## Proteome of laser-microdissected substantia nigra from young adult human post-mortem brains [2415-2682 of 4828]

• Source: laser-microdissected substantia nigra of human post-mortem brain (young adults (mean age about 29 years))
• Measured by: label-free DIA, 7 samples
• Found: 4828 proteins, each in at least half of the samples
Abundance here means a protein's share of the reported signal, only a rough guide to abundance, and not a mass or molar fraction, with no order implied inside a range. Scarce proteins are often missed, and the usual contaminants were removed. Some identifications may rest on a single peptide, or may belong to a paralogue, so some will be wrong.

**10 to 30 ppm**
Iron-sulfur clusters transporter ABCB7, mitochondrial (ABCB7) [O75027]; Peroxisomal acyl-coenzyme A oxidase 1 (ACOX1) [Q15067]; Lysosomal acid phosphatase (ACP2) [P11117]; Medium-chain acyl-CoA ligase ACSF2, mitochondrial (ACSF2) [Q96CM8]; Actin-like protein 6B (ACTL6B) [O94805]; Arf-GAP with dual PH domain-containing protein 1 (ADAP1) [O75689]; Adenylate cyclase type 9 (ADCY9) [O60503]; Hydroxyacid-oxoacid transhydrogenase, mitochondrial (ADHFE1) [Q8IWW8]; 2-aminoethanethiol dioxygenase (ADO) [Q96SZ5]; ADP-ribosylhydrolase ARH3 (ADPRS) [Q9NX46]; Afadin (AFDN) [P55196]; Angiotensinogen (AGT) [P01019]; Apolipoprotein L2 (APOL2) [Q9BQE5]; Rho guanine nucleotide exchange factor 12 (ARHGEF12) [Q9NZN5]; Arylsulfatase B (ARSB) [P15848]; Arf-GAP with SH3 domain, ANK repeat and PH domain-containing protein 1 (ASAP1) [Q9ULH1]; Argininosuccinate synthase (ASS1) [P00966]; Ubiquitin-like-conjugating enzyme ATG3 (ATG3) [Q9NT62]; Copper transport protein ATOX1 (ATOX1) [O00244]; Basal cell adhesion molecule (BCAM) [P50895]; BCAS3 microtubule associated cell migration factor (BCAS3) [Q9H6U6]; Branched-chain alpha-ketoacid dehydrogenase kinase (BCKDK) [O14874].
BLOC-1-related complex subunit 6 (BORCS6) [Q96GS4]; Lys-63-specific deubiquitinase BRCC36 (BRCC3) [P46736]; Complement C1q subcomponent subunit C (C1QC) [P02747]; Voltage-dependent R-type calcium channel subunit alpha-1E (CACNA1E) [Q15878]; Voltage-dependent calcium channel subunit alpha-2/delta-3 (CACNA2D3) [Q8IZS8]; Voltage-dependent L-type calcium channel subunit beta-4 (CACNB4) [O00305]; Calcium-dependent secretion activator 2 (CADPS2) [Q86UW7]; CaM kinase-like vesicle-associated protein (CAMKV) [Q8NCB2]; Calmodulin-regulated spectrin-associated protein 2 (CAMSAP2) [Q08AD1]; Macrophage-capping protein (CAPG) [P40121]; Calpastatin (CAST) [A0A0C4DGB5]; Cyclin-Y (CCNY) [Q8ND76]; Cyclin-dependent kinase 14 (CDK14) [O94921]; CDK5 regulatory subunit-associated protein 3 (CDK5RAP3) [Q96JB5]; Protein CDV3 homolog (CDV3) [Q9UKY7]; Cadherin EGF LAG seven-pass G-type receptor 2 (CELSR2) [Q9HCU4]; Centrin-2 (CETN2) [P41208]; Chitinase domain-containing protein 1 (CHID1) [Q9BWS9]; Anamorsin (CIAPIN1) [Q6FI81]; Cold-inducible RNA-binding protein (CIRBP) [Q14011]; Citron Rho-interacting kinase (CIT) [O14578]; CAP-Gly domain-containing linker protein 1 (CLIP1) [P30622].
Protein canopy homolog 2 (CNPY2) [Q9Y2B0]; Collagen alpha-2(I) chain (COL1A2) [P08123]; Cytochrome c oxidase copper chaperone (COX17) [Q14061]; Copine-2 (CPNE2) [Q96FN4]; Quinone oxidoreductase-like protein 1 (CRYZL1) [O95825]; Cullin-1 (CUL1) [Q13616]; Cullin-5 (CUL5) [Q93034]; D-dopachrome decarboxylase (DDT) [P30046]; Neutrophil defensin 1 (DEFA1/DEFA3) [P59665]; Diacylglycerol kinase theta (DGKQ) [P52824]; Dihydroorotate dehydrogenase (quinone), mitochondrial (DHODH) [Q02127]; Dehydrogenase/reductase SDR family member 11 (DHRS11) [Q6UWP2]; Dehydrogenase/reductase SDR family member 4 (DHRS4) [Q9BTZ2]; Dystrophia myotonica WD repeat-containing protein (DMWD) [Q09019]; DnaJ homolog subfamily C member 3 (DNAJC3) [Q13217]; Delta and Notch-like epidermal growth factor-related receptor (DNER) [Q8NFT8]; Eukaryotic translation elongation factor 1 epsilon-1 (EEF1E1) [O43324]; Epidermal growth factor receptor (EGFR) [P00533]; Eukaryotic translation initiation factor 1A, Y-chromosomal (EIF1AY/EIF1AX) [O14602]; Eukaryotic translation initiation factor 2 subunit 2 (EIF2S2) [P20042]; Endoplasmic reticulum membrane protein complex subunit 7 (EMC7) [Q9NPA0]; Ectonucleoside triphosphate diphosphohydrolase 3 (ENTPD3) [O75355].
Protein 4.1 (EPB41) [A0A2R8Y7N0]; Epsin-2 (EPN2) [O95208]; Exocyst complex component 1 (EXOC1) [Q9NV70]; Exocyst complex component 6B (EXOC6B) [Q9Y2D4]; FAS-associated factor 1 (FAF1) [Q9UNN5]; Constitutive coactivator of PPAR-gamma-like protein 1 (FAM120A) [Q9NZB2]; Protein FAM171A1 (FAM171A1) [Q5VUB5]; Protein FAM171A2 (FAM171A2) [A8MVW0]; FERM, ARHGEF and pleckstrin domain-containing protein 1 (FARP1) [Q9Y4F1]; Fibroblast growth factor 12 (FGF12) [P61328]; FAD synthase (FLAD1) [Q8NFF5]; DOMON domain-containing protein FRRS1L (FRRS1L) [Q9P0K9]; Frataxin, mitochondrial (FXN) [Q16595]; Gamma-aminobutyric acid type B receptor subunit 2 (GABBR2) [O75899]; Galactokinase (GALK1) [P51570]; GTPase-activating protein and VPS9 domain-containing protein 1 (GAPVD1) [Q14C86]; Glycine amidinotransferase, mitochondrial (GATM) [P50440]; Lysosomal acid glucosylceramidase (GBA1) [P04062]; Vitamin D-binding protein (GC) [P02774]; Ganglioside-induced differentiation-associated protein 1-like 1 (GDAP1L1) [Q96MZ0]; FAD-linked sulfhydryl oxidase ALR (GFER) [P55789]; GDNF family receptor alpha-1 (GFRA1) [P56159].
Glutathione hydrolase 5 proenzyme (GGT5) [P36269]; GH3 domain-containing protein (GHDC) [Q8N2G8]; N-acetylglucosamine-6-sulfatase (GNS) [P15586]; Golgi reassembly-stacking protein 2 (GORASP2) [Q9H8Y8]; Prosaposin receptor GPR37 (GPR37) [O15354]; Glutamate receptor 3 (GRIA3) [P42263]; Glutamate receptor ionotropic, NMDA 1 (GRIN1) [Q05586]; Histone H2A type 1-B/E (H2AC4/H2AC25) [P04908]; Beta-hexosaminidase subunit beta (HEXB) [P07686]; HLA class I histocompatibility antigen, B alpha chain (HLA-B) [P01889]; Heterogeneous nuclear ribonucleoprotein H2 (HNRNPH2) [P55795]; Heterogeneous nuclear ribonucleoprotein R (HNRNPR) [O43390]; Protein Hook homolog 3 (HOOK3) [Q86VS8]; Inactive hydroxysteroid dehydrogenase-like protein 1 (HSDL1) [Q3SXM5]; Putative heat shock protein HSP 90-beta 2 (HSP90AB2P) [Q58FF8]; Heat shock protein beta-6 (HSPB6) [O14558]; Huntingtin (HTT) [P42858]; Immunoglobulin heavy constant alpha 2 (IGHA2) [A0A0G2JMB2]; Immunoglobulin heavy variable 3-72 (IGHV3-72) [A0A4W8ZXM2]; Inositol polyphosphate 1-phosphatase (INPP1) [P49441]; Ras GTPase-activating-like protein IQGAP1 (IQGAP1) [P46940]; Integrin alpha-6 (ITGA6) [P23229].
Integrin beta-8 (ITGB8) [P26012]; Inter-alpha-trypsin inhibitor heavy chain H4 (ITIH4) [Q14624]; Inositol 1,4,5-trisphosphate-gated calcium channel ITPR1 (ITPR1) [Q14643]; Katanin p80 WD40 repeat-containing subunit B1 (KATNB1) [Q9BVA0]; A-type voltage-gated potassium channel KCND2 (KCND2) [Q9NZV8]; 3-ketodihydrosphingosine reductase (KDSR) [Q06136]; KH domain-containing, RNA-binding, signal transduction-associated protein 1 (KHDRBS1) [Q07666]; Kinesin-associated protein 3 (KIFAP3) [Q92845]; Kinesin light chain 4 (KLC4) [Q9NSK0]; Laminin subunit alpha-2 (LAMA2) [P24043]; Galectin-3 (LGALS3) [P17931]; LIM and calponin homology domains-containing protein 1 (LIMCH1) [Q9UPQ0]; U6 snRNA-associated Sm-like protein LSm3 (LSM3) [P62310]; LysM and putative peptidoglycan-binding domain-containing protein 2 (LYSMD2) [Q8IV50]; Cation-dependent mannose-6-phosphate receptor (M6PR) [P20645]; ADP-ribose glycohydrolase MACROD1 (MACROD1) [Q9BQ69]; Protein mago nashi homolog (MAGOH/MAGOHB) [P61326]; Stress-activated protein kinase JNK (MAPK10) [A0A1P0B7D2]; Serine/threonine-protein kinase MARK2 (MARK2) [Q7KZI7]; Methyl-CpG-binding domain protein 1 (MBD1) [Q9UIS9]; Membrane protein MLC1 (MLC1) [Q15049]; Myeloid leukemia factor 2 (MLF2) [Q15773].
Mannose-P-dolichol utilization defect 1 protein (MPDU1) [I3L1D2]; Large ribosomal subunit protein mL38 (MRPL38) [Q96DV4]; Large ribosomal subunit protein uL29m (MRPL47) [Q9HD33]; Small ribosomal subunit protein uS11m (MRPS11) [P82912]; Large ribosomal subunit protein mL66 (MRPS18A) [Q9NVS2]; Small ribosomal subunit protein bS1m (MRPS28) [Q9Y2Q9]; Mitochondrial fission regulator 1-like (MTFR1L) [Q9H019]; Serine/threonine-protein kinase mTOR (MTOR) [P42345]; MYG1 exonuclease (MYG1) [Q9HB07]; Alpha-N-acetylgalactosaminidase (NAGA) [P17050]; Cytoplasmic protein NCK2 (NCK2) [O43639]; Nectin-1 (NECTIN1) [Q15223]; Nectin-2 (NECTIN2) [Q92692]; Nuclear factor 1 (NFIX) [A0A087WXP2]; Nidogen-2 (NID2) [Q14112]; Protein NipSnap homolog 3A (NIPSNAP3A) [Q9UFN0]; Nischarin (NISCH) [Q9Y2I1]; Glycylpeptide N-tetradecanoyltransferase 1 (NMT1) [P30419]; NPC intracellular cholesterol transporter 2 (NPC2) [P61916]; GTPase NRas (NRAS) [P01111]; Neurensin-1 (NRSN1) [Q8IZ57]; 5'(3')-deoxyribonucleotidase, cytosolic type (NT5C) [Q8TCD5].
5'-nucleotidase domain-containing protein 3 (NT5DC3) [Q86UY8]; Diphosphoinositol polyphosphate phosphohydrolase 3-alpha (NUDT10/NUDT11) [Q8NFP7]; Bis(5'-nucleosyl)-tetraphosphatase [asymmetrical] (NUDT2) [P50583]; Optic atrophy 3 protein (OPA3) [Q9H6K4]; Oxysterol-binding protein 1 (OSBP) [P22059]; Esterase OVCA2 (OVCA2) [Q8WZ82]; 3-oxoacyl-[acyl-carrier-protein] synthase, mitochondrial (OXSM) [Q9NWU1]; Pannexin-1 (PANX1) [Q96RD7]; Protocadherin-17 (PCDH17) [O14917]; Programmed cell death protein 5 (PDCD5) [O14737]; Retinal rod rhodopsin-sensitive cGMP 3',5'-cyclic phosphodiesterase subunit delta (PDE6D) [O43924]; 3-phosphoinositide-dependent protein kinase 1 (PDPK1) [O15530]; Phosphopentomutase (PGM2) [Q96G03]; Phosphatidylinositol 5-phosphate 4-kinase type-2 gamma (PIP4K2C) [Q8TBX8]; Phosphatidylinositol 4-phosphate 5-kinase type-1 gamma (PIP5K1C) [O60331]; Phosphatidylinositol transfer protein beta isoform (PITPNB) [P48739]; cAMP-dependent protein kinase inhibitor alpha (PKIA) [P61925]; 85/88 kDa calcium-independent phospholipase A2 (PLA2G6) [O60733]; Inactive phospholipase C-like protein 1 (PLCL1) [Q15111]; Phospholipid scramblase 3 (PLSCR3) [Q9NRY6]; Plexin-A1 (PLXNA1) [Q9UIW2]; Plexin-B2 (PLXNB2) [O15031].
Probable thioesterase PNKD (PNKD) [Q8N490]; DNA-directed RNA polymerase II subunit GRINL1A, isoforms 4/5 (POLR2M) [Q6EEV4]; POTE ankyrin domain family member F (POTEF) [A5A3E0]; Serine/threonine-protein phosphatase 2A 55 kDa regulatory subunit B beta isoform (PPP2R2B) [Q00005]; Protein phosphatase PTC7 homolog (PPTC7) [Q8NI37]; Guanine nucleotide-exchange factor SEC12 (PREB) [Q9HCU5]; Protein kinase C delta type (PRKCD) [Q05655]; PH and SEC7 domain-containing protein 3 (PSD3) [Q9NYI0]; Proteasome subunit alpha type-2 (PSMA2) [P25787]; 26S proteasome non-ATPase regulatory subunit 2 (PSMD2) [Q13200]; Prostaglandin reductase 3 (PTGR3) [Q8N4Q0]; Parvalbumin alpha (PVALB) [P20472]; Ras-related protein Rab-7L1 (RAB29) [O14966]; Ras-related protein Rab-33A (RAB33A) [Q14088]; Ras-related protein Rab-3C (RAB3C) [Q96E17]; Rab GTPase-activating protein 1 (RABGAP1) [Q9Y3P9]; Rab5 GDP/GTP exchange factor (RABGEF1) [Q9UJ41]; mRNA export factor RAE1 (RAE1) [P78406]; Ras-related protein Rap-2b (RAP2B) [P61225]; RAS guanyl-releasing protein 2 (RASGRP2) [Q7LDG7]; RAB11-binding protein RELCH (RELCH) [A0A2R8Y566]; RalBP1-associated Eps domain-containing protein 2 (REPS2) [Q8NFH8].
Rhomboid domain-containing protein 2 (RHBDD2) [Q6NTF9]; Regulator of microtubule dynamics protein 3 (RMDN3) [Q96TC7]; RING finger protein 11 (RNF11) [Q9Y3C5]; Large ribosomal subunit protein uL5 (RPL11) [P62913]; Small ribosomal subunit protein uS19 (RPS15) [P62841]; Small ribosomal subunit protein eS19 (RPS19) [P39019]; Ribonucleoside-diphosphate reductase subunit M2 B (RRM2B) [Q7LG56]; RNA 3'-terminal phosphate cyclase (RTCA) [O00442]; RUN domain-containing protein 3A (RUNDC3A) [Q59EK9]; Protein S100-A13 (S100A13) [Q99584]; Scaffold attachment factor B1 (SAFB) [Q15424]; Protein SCAI (SCAI) [Q8N9R8]; Septin-10 (SEPTIN10) [Q9P0V9]; SH3 domain-binding glutamic acid-rich-like protein 2 (SH3BGRL2) [Q9UJC5]; SH3 domain-containing kinase-binding protein 1 (SH3KBP1) [Q96B97]; Sedoheptulokinase (SHPK) [Q9UHJ6]; Serine/threonine-protein kinase SIK3 (SIK3) [Q9Y2K2]; Superkiller complex protein 8 (SKIC8) [Q9GZS3]; Na(+)/citrate cotransporter (SLC13A5) [Q86YT5]; Mitochondrial carnitine/acylcarnitine carrier protein (SLC25A20) [O43772]; Mitochondrial uncoupling protein 4 (SLC25A27) [O95847]; Proton-coupled zinc antiporter SLC30A9, mitochondrial (SLC30A9) [Q6PML9].
Heme transporter HRG1 (SLC48A1) [Q6P1K1]; Cystine/glutamate transporter (SLC7A11) [Q9UPY5]; Sodium/hydrogen exchanger 7 (SLC9A7) [Q96T83]; Sarcolemmal membrane-associated protein (SLMAP) [Q14BN4]; Stromal membrane-associated protein 2 (SMAP2) [Q8WU79]; Sorting nexin-2 (SNX2) [O60749]; Protein spinster homolog 1 (SPNS1) [Q9H2V7]; Signal recognition particle subunit SRP68 (SRP68) [Q9UHB9]; Serine racemase (SRR) [Q9GZT4]; Serine/arginine-rich splicing factor 9 (SRSF9) [Q13242]; Translocon-associated protein subunit delta (SSR4) [P51571]; Signal transducing adapter molecule 1 (STAM) [Q92783]; Signal transducer and activator of transcription 1-alpha/beta (STAT1) [P42224]; Double-stranded RNA-binding protein Staufen homolog 2 (STAU2) [Q9NUL3]; Serine/threonine-protein kinase 38-like (STK38L) [Q9Y2H1]; Striatin-interacting protein 1 (STRIP1) [Q5VSL9]; ATP-dependent RNA helicase SUPV3L1, mitochondrial (SUPV3L1) [Q8IYB8]; TBC1 domain family member 10B (TBC1D10B) [Q4KMP7]; TBC1 domain family member 15 (TBC1D15) [Q8TC07]; Serine/threonine-protein kinase TBK1 (TBK1) [Q9UHD2]; Mitochondrial import inner membrane translocase subunit Tim13 (TIMM13) [Q9Y5L4]; Mitochondrial import inner membrane translocase subunit Tim29 (TIMM29) [Q9BSF4].
Tight junction protein 2 (TJP2) [Q9UDY2]; Protein TMED8 (TMED8) [Q6PL24]; Transmembrane emp24 domain-containing protein 9 (TMED9) [Q9BVK6]; Transmembrane protein 177 (TMEM177) [Q53S58]; Transmembrane protein 256 (TMEM256) [Q8N2U0]; TNF receptor-associated factor 3 (TRAF3) [Q13114]; Trafficking protein particle complex subunit 1 (TRAPPC1) [Q9Y5R8]; Trafficking protein particle complex subunit 9 (TRAPPC9) [Q96Q05]; tRNA methyltransferase 10 homolog C (TRMT10C) [Q7L0Y3]; TSC22 domain family protein 2 (TSC22D2) [O75157]; Thiosulfate:glutathione sulfurtransferase (TSTD1) [Q8NFU3]; Tetratricopeptide repeat protein 7B (TTC7B) [Q86TV6]; Tetratricopeptide repeat protein 9A (TTC9) [Q92623]; Transthyretin (TTR) [P02766]; Tubby protein homolog (TUB) [P50607]; Tubulin gamma-1 chain (TUBG1/TUBG2) [P23258]; Splicing factor U2AF 65 kDa subunit (U2AF2) [P26368]; Ubiquitin-conjugating enzyme E2 D2 (UBE2D2) [P62837]; UBX domain-containing protein 1 (UBXN1) [Q04323]; E3 UFM1-protein ligase 1 (UFL1) [O94874]; Ubiquinol-cytochrome c reductase complex assembly factor 1 (UQCC1) [Q9NVA1]; Vesicle-associated membrane protein 7 (VAMP7) [P51809].
Intermembrane lipid transfer protein VPS13C (VPS13C) [Q709C8]; Zinc finger CCCH domain-containing protein 15 (ZC3H15) [Q8WU90]; Zinc finger protein-like 1 (ZFPL1) [O95159]; Zinc finger protein 554 (ZNF554) [Q86TJ5].